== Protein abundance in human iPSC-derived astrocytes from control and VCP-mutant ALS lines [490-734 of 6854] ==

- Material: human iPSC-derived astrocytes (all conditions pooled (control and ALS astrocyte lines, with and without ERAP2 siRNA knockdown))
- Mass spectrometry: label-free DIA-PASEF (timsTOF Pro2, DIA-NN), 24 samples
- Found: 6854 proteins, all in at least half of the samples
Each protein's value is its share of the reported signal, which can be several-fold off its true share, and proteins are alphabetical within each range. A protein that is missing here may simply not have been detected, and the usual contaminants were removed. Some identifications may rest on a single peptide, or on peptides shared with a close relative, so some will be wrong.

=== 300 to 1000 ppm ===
ACOT7 (Cytosolic acyl coenzyme A thioester hydrolase) [O00154]; ACP2 (Lysosomal acid phosphatase) [P11117]; ACTR1A (Alpha-centractin) [P61163]; ADH5 (Alcohol dehydrogenase class-3) [P11766]; ALDH2 (Aldehyde dehydrogenase, mitochondrial) [P05091]; ALDH9A1 (4-trimethylaminobutyraldehyde dehydrogenase) [P49189]; ANXA3 (Annexin A3) [P12429]; AP2B1 (AP-2 complex subunit beta) [P63010]; APRT (Adenine phosphoribosyltransferase) [P07741]; ARF4 (ADP-ribosylation factor 4) [P18085]; ARHGEF11 (Rho guanine nucleotide exchange factor 11) [O15085]; ARL8A (ADP-ribosylation factor-like protein 8A) [Q96BM9]; ARPC2 (Actin-related protein 2/3 complex subunit 2) [O15144]; ARSA (Arylsulfatase A) [P15289]; ATAD2B (ATPase family AAA domain-containing protein 2B) [Q9ULI0]; ATP1A1 (Sodium/potassium-transporting ATPase subunit alpha-1) [P05023]; ATP1B1 (Sodium/potassium-transporting ATPase subunit beta-1) [P05026]; BOLA2B; CAPG (Macrophage-capping protein) [P40121]; CAPZA1 (F-actin-capping protein subunit alpha-1) [P52907]; CBLN4 (Cerebellin-4) [Q9NTU7]; CDH2 (Cadherin-2) [P19022]; CFL2 (Cofilin-2) [Q9Y281]; CNPY2 (Protein canopy homolog 2) [Q9Y2B0]; COL14A1 (Collagen alpha-1(XIV) chain) [Q05707].
CORO1C (Coronin-1C) [Q9ULV4]; COX4I1 (Cytochrome c oxidase subunit 4 isoform 1, mitochondrial) [P13073]; CPNE1 (Copine-1) [Q99829]; CTTN (Src substrate cortactin) [Q14247]; CYB5B (Cytochrome b5 type B) [O43169]; CYCS (Cytochrome c) [P99999]; DCHS2 (Protocadherin-23) [Q6V1P9]; DDAH2 (Putative hydrolase DDAH2) [O95865]; DDX6 (Probable ATP-dependent RNA helicase DDX6) [P26196]; DLST (Dihydrolipoyllysine-residue succinyltransferase component of 2-oxoglutarate dehydrogenase complex, mitochondrial) [P36957]; DYNC1LI2 (Cytoplasmic dynein 1 light intermediate chain 2) [O43237]; EPRS1 (Bifunctional glutamate/proline--tRNA ligase) [P07814]; ETFA (Electron transfer flavoprotein subunit alpha, mitochondrial) [P13804]; FAU (Ubiquitin-like FUBI-ribosomal protein eS30 fusion protein) [P62861]; FBL (rRNA 2'-O-methyltransferase fibrillarin) [P22087]; FERMT2 (Fermitin family homolog 2) [Q96AC1]; FKBP3 (Peptidyl-prolyl cis-trans isomerase FKBP3) [Q00688]; FTH1 (Ferritin heavy chain) [P02794]; FUBP1 (Far upstream element-binding protein 1) [Q96AE4]; GOT2 (Aspartate aminotransferase, mitochondrial) [P00505]; GPX1 (Glutathione peroxidase 1) [P07203]; GSTO1 (Glutathione S-transferase omega-1) [P78417]; GTF2I (General transcription factor II-I) [P78347]; HDGF (Hepatoma-derived growth factor) [P51858]; HEXA (Beta-hexosaminidase subunit alpha) [P06865].
HK1 (Hexokinase-1) [P19367]; HNRNPA0 (Heterogeneous nuclear ribonucleoprotein A0) [Q13151]; HNRNPDL (Heterogeneous nuclear ribonucleoprotein D-like) [O14979]; HNRNPH3 (Heterogeneous nuclear ribonucleoprotein H3) [P31942]; HNRNPUL2 (Heterogeneous nuclear ribonucleoprotein U-like protein 2) [Q1KMD3]; HSPA4 (Heat shock 70 kDa protein 4) [P34932]; HSPB8 (Heat shock protein beta-8) [Q9UJY1]; IGFBP7 (Insulin-like growth factor-binding protein 7) [Q16270]; ILK (Scaffold protein ILK) [Q13418]; IMMT (MICOS complex subunit MIC60) [Q16891]; LAMA1 (Laminin subunit alpha-1) [P25391]; LAMA5 (Laminin subunit alpha-5) [O15230]; LMCD1 (LIM and cysteine-rich domains protein 1) [Q9NZU5]; LRRC57 (Leucine-rich repeat-containing protein 57) [Q8N9N7]; MAGED2 (Melanoma-associated antigen D2) [Q9UNF1]; MAP7D1 (MAP7 domain-containing protein 1) [Q3KQU3]; MATR3 (Matrin-3) [P43243]; MRC2 (C-type mannose receptor 2) [Q9UBG0]; NME1 (Nucleoside diphosphate kinase A) [P15531]; NPEPPS (Puromycin-sensitive aminopeptidase) [P55786]; NQO1 (NAD(P)H dehydrogenase [quinone] 1) [P15559]; NT5E (5'-nucleotidase) [P21589]; PBXIP1 (Pre-B-cell leukemia transcription factor-interacting protein 1) [Q96AQ6]; PDAP1 (28 kDa heat- and acid-stable phosphoprotein) [Q13442]; PFKP (ATP-dependent 6-phosphofructokinase, platelet type) [Q01813].
PGAM1 (Phosphoglycerate mutase 1) [P18669]; PHPT1 (14 kDa phosphohistidine phosphatase) [Q9NRX4]; PON2 (Serum paraoxonase/arylesterase 2) [Q15165]; PPA2 (Inorganic pyrophosphatase 2, mitochondrial) [Q9H2U2]; PRKDC (DNA-dependent protein kinase catalytic subunit) [P78527]; PSMA2 (Proteasome subunit alpha type-2) [P25787]; PSMB6 (Proteasome subunit beta type-6) [P28072]; PSMC1 (26S proteasome regulatory subunit 4) [P62191]; PSMC2 (26S proteasome regulatory subunit 7) [P35998]; PSMD3 (26S proteasome non-ATPase regulatory subunit 3) [O43242]; PSME1 (Proteasome activator complex subunit 1) [Q06323]; PTBP1 (Polypyrimidine tract-binding protein 1) [P26599]; PTBP2 (Polypyrimidine tract-binding protein 2) [Q9UKA9]; PTK7 (Inactive tyrosine-protein kinase 7) [Q13308]; RAB18 (Ras-related protein Rab-18) [Q9NP72]; RAB5C (Ras-related protein Rab-5C) [P51148]; RALY (RNA-binding protein Raly) [Q9UKM9]; RANGAP1 (Ran GTPase-activating protein 1) [P46060]; RO60 (RNA-binding protein RO60) [P10155]; RPL18A (Large ribosomal subunit protein eL20) [Q02543]; RPLP0 (Large ribosomal subunit protein uL10) [P05388]; RPLP1 (Large ribosomal subunit protein P1) [P05386]; RPS17 (Small ribosomal subunit protein eS17) [P08708]; RPS20 (Small ribosomal subunit protein uS10) [P60866]; RPS23 (Small ribosomal subunit protein uS12) [P62266].
RPS29 (Small ribosomal subunit protein uS14) [P62273]; SCARB2 (Lysosome membrane protein 2) [Q14108]; SEPTIN11 (Septin-11) [Q9NVA2]; SEPTIN7 (Septin-7) [Q16181]; SF3B2 (Splicing factor 3B subunit 2) [Q13435]; SFXN1 (Sideroflexin-1) [Q9H9B4]; SFXN3 (Sideroflexin-3) [Q9BWM7]; SGSH (N-sulphoglucosamine sulphohydrolase) [P51688]; SLC25A5 (ADP/ATP translocase 2) [P05141]; SLC2A1 (Solute carrier family 2, facilitated glucose transporter member 1) [P11166]; SNRPD3 (Small nuclear ribonucleoprotein Sm D3) [P62318]; SNX3 (Sorting nexin-3) [O60493]; SSR4 (Translocon-associated protein subunit delta) [P51571]; STAT1 (Signal transducer and activator of transcription 1-alpha/beta) [P42224]; TBCK (TBC domain-containing protein kinase-like protein) [Q8TEA7]; TCEA1 (Transcription elongation factor A protein 1) [P23193]; TNKS1BP1 (182 kDa tankyrase-1-binding protein) [Q9C0C2]; TPM1 (Tropomyosin alpha-1 chain) [P09493]; UBE2M (NEDD8-conjugating enzyme Ubc12) [P61081]; UBE2N (Ubiquitin-conjugating enzyme E2 N) [P61088]; UBE2V1 (Ubiquitin-conjugating enzyme E2 variant 1) [Q13404]; UQCRC1 (Cytochrome b-c1 complex subunit 1, mitochondrial) [P31930]; USP5 (Ubiquitin carboxyl-terminal hydrolase 5) [P45974]; VAPB (Vesicle-associated membrane protein-associated protein B/C) [O95292]; YARS1 (Tyrosine--tRNA ligase, cytoplasmic) [P54577].
YWHAQ (14-3-3 protein theta) [P27348].

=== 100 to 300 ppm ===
ACAT1 (Acetyl-CoA acetyltransferase, mitochondrial) [P24752]; ACTR1B (Beta-centractin) [P42025]; ADSS2 (Adenylosuccinate synthetase isozyme 2) [P30520]; AKAP12 (A-kinase anchor protein 12) [Q02952]; ALDH4A1 (Delta-1-pyrroline-5-carboxylate dehydrogenase, mitochondrial) [P30038]; ANXA4 (Annexin A4) [P09525]; ANXA7 (Annexin A7) [P20073]; APMAP (Adipocyte plasma membrane-associated protein) [Q9HDC9]; ARCN1 (Coatomer subunit delta) [P48444].
ARPC1A (Actin-related protein 2/3 complex subunit 1A) [Q92747]; ASS1 (Argininosuccinate synthase) [P00966]; ATP5F1C (ATP synthase F(1) complex subunit gamma, mitochondrial) [P36542]; ATP5ME (ATP synthase F(0) complex subunit e, mitochondrial) [P56385]; ATP5PB (ATP synthase peripheral stalk subunit b, mitochondrial) [P24539]; AVIL (Advillin) [O75366]; BCAN (Brevican core protein) [Q96GW7]; CAPN1 (Calpain-1 catalytic subunit) [P07384]; CC2D1B (Coiled-coil and C2 domain-containing protein 1B) [Q5T0F9].
CLIC4 (Chloride intracellular channel protein 4) [Q9Y696]; COL18A1 (Collagen alpha-1(XVIII) chain) [P39060]; COPB2 (Coatomer subunit beta') [P35606]; COPG1 (Coatomer subunit gamma-1) [Q9Y678]; COPS2 (COP9 signalosome complex subunit 2) [P61201]; COX5A (Cytochrome c oxidase subunit 5A, mitochondrial) [P20674]; CRYAB (Alpha-crystallin B chain) [P02511]; CYFIP1 (Cytoplasmic FMR1-interacting protein 1) [Q7L576]; DCLK2 (Serine/threonine-protein kinase DCLK2) [Q8N568].
DCTN1 (Dynactin subunit 1) [Q14203]; DDAH1 (N(G),N(G)-dimethylarginine dimethylaminohydrolase 1) [O94760]; DDX1 (ATP-dependent RNA helicase DDX1) [Q92499]; DDX17 (Probable ATP-dependent RNA helicase DDX17) [Q92841]; DDX39B (Spliceosome RNA helicase DDX39B) [Q13838]; DDX5 (Probable ATP-dependent RNA helicase DDX5) [P17844]; DHX9 (ATP-dependent RNA helicase A) [Q08211]; EIF3A (Eukaryotic translation initiation factor 3 subunit A) [Q14152]; EIF3G (Eukaryotic translation initiation factor 3 subunit G) [O75821].
EIF4G2 (Eukaryotic translation initiation factor 4 gamma 2) [P78344]; EWSR1 (RNA-binding protein EWS) [Q01844]; FBLL1 (RNA 2'-O-methyltransferase FBLL1) [A6NHQ2]; FDXR (NADPH:adrenodoxin oxidoreductase, mitochondrial) [P22570]; FKBP9 (Peptidyl-prolyl cis-trans isomerase FKBP9) [O95302]; FUS (RNA-binding protein FUS) [P35637]; GARS1 (Glycine--tRNA ligase) [P41250]; GLUD1 (Glutamate dehydrogenase 1, mitochondrial) [P00367]; GOT1 (Aspartate aminotransferase, cytoplasmic) [P17174].
HARS1 (Histidine--tRNA ligase, cytoplasmic) [P12081]; HLA-A (HLA class I histocompatibility antigen, A alpha chain) [P04439]; HMGCS1 (Hydroxymethylglutaryl-CoA synthase, cytoplasmic) [Q01581]; HNRNPH2 (Heterogeneous nuclear ribonucleoprotein H2) [P55795]; HSD17B4 (Peroxisomal multifunctional enzyme type 2) [P51659]; HSPA2 (Heat shock-related 70 kDa protein 2) [P54652]; HSPA4L (Heat shock 70 kDa protein 4L) [O95757]; IER5 (Immediate early response gene 5 protein) [Q5VY09]; IGF2BP2 (Insulin-like growth factor 2 mRNA-binding protein 2) [Q9Y6M1].
IGFBP3 (Insulin-like growth factor-binding protein 3) [P17936]; IMPDH2 (Inosine-5'-monophosphate dehydrogenase 2) [P12268]; IPO5 (Importin-5) [O00410]; ISYNA1 (Inositol-3-phosphate synthase 1) [Q9NPH2]; KIF15 (Kinesin-like protein KIF15) [Q9NS87]; KIF5B (Kinesin-1 heavy chain) [P33176]; LMNB2 (Lamin-B2) [Q03252]; MACF1; MAN2B1 (Lysosomal alpha-mannosidase) [O00754].
MAP1A (Microtubule-associated protein 1A) [P78559]; MAP3K9 (Mitogen-activated protein kinase kinase kinase 9) [P80192]; MARCKS (Myristoylated alanine-rich C-kinase substrate) [P29966]; MAT2B (Methionine adenosyltransferase 2 subunit beta) [Q9NZL9]; MCTS1 (Malignant T-cell-amplified sequence 1) [Q9ULC4]; MOGS (Mannosyl-oligosaccharide glucosidase) [Q13724]; MTCH2 (Mitochondrial carrier homolog 2) [Q9Y6C9]; MYLK (Myosin light chain kinase, smooth muscle) [Q15746]; NAP1L4 (Nucleosome assembly protein 1-like 4) [Q99733].
NAPA (Alpha-soluble NSF attachment protein) [P54920]; NDUFV2 (NADH dehydrogenase [ubiquinone] flavoprotein 2, mitochondrial) [P19404]; NIPSNAP2 (Protein NipSnap homolog 2) [O75323]; NOP58 (Nucleolar protein 58) [Q9Y2X3]; NSFL1C (NSFL1 cofactor p47) [Q9UNZ2]; P4HA1 (Prolyl 4-hydroxylase subunit alpha-1) [P13674]; PABPC1 (Polyadenylate-binding protein 1) [P11940]; PAICS (Bifunctional phosphoribosylaminoimidazole carboxylase/phosphoribosylaminoimidazole succinocarboxamide synthetase) [P22234]; PCBD1 (Pterin-4-alpha-carbinolamine dehydratase) [P61457].
PDCD6IP (Programmed cell death 6-interacting protein) [Q8WUM4]; PEA15 (Astrocytic phosphoprotein PEA-15) [Q15121]; PGM3 (Phosphoacetylglucosamine mutase) [O95394]; PIKFYVE (1-phosphatidylinositol 3-phosphate 5-kinase) [Q9Y2I7]; PPIC (Peptidyl-prolyl cis-trans isomerase C) [P45877]; PPP1R12A (Protein phosphatase 1 regulatory subunit 12A) [O14974]; PRELP (Prolargin) [P51888]; PRKCA (Protein kinase C alpha type) [P17252]; PSMA3 (Proteasome subunit alpha type-3) [P25788].
PSMB2 (Proteasome subunit beta type-2) [P49721]; PSMC6 (26S proteasome regulatory subunit 10B) [P62333]; PSMD2 (26S proteasome non-ATPase regulatory subunit 2) [Q13200]; PSMD4 (26S proteasome non-ATPase regulatory subunit 4) [P55036]; PSMD7 (26S proteasome non-ATPase regulatory subunit 7) [P51665]; RAB13 (Ras-related protein Rab-13) [P51153]; RAB6A (Ras-related protein Rab-6A) [P20340]; RABL3 (Rab-like protein 3) [Q5HYI8]; RARS1 (Arginine--tRNA ligase, cytoplasmic) [P54136].
RPL35 (Large ribosomal subunit protein uL29) [P42766]; RPS6KA4 (Ribosomal protein S6 kinase alpha-4) [O75676]; RRBP1 (Ribosome-binding protein 1) [Q9P2E9]; SAFB (Scaffold attachment factor B1) [Q15424]; SEPTIN9 (Septin-9) [Q9UHD8]; SPCS2 (Signal peptidase complex subunit 2) [Q15005]; SRP9 (Signal recognition particle 9 kDa protein) [P49458]; SRSF6 (Serine/arginine-rich splicing factor 6) [Q13247]; SSB (Lupus La protein) [P05455].
SSBP1 (Single-stranded DNA-binding protein, mitochondrial) [Q04837]; SSR1 (Translocon-associated protein subunit alpha) [P43307]; STMN2 (Stathmin-2) [Q93045]; TAPT1 (Transmembrane anterior posterior transformation protein 1 homolog) [Q6NXT6]; TMEM43 (Transmembrane protein 43) [Q9BTV4]; TXNRD1 (Thioredoxin reductase 1, cytoplasmic) [Q16881]; U2SURP (U2 snRNP-associated SURP motif-containing protein) [O15042]; UQCRC2 (Cytochrome b-c1 complex subunit 2, mitochondrial) [P22695]; USP14 (Ubiquitin carboxyl-terminal hydrolase 14) [P54578].
VPS35 (Vacuolar protein sorting-associated protein 35) [Q96QK1]; VWA5A (von Willebrand factor A domain-containing protein 5A) [O00534].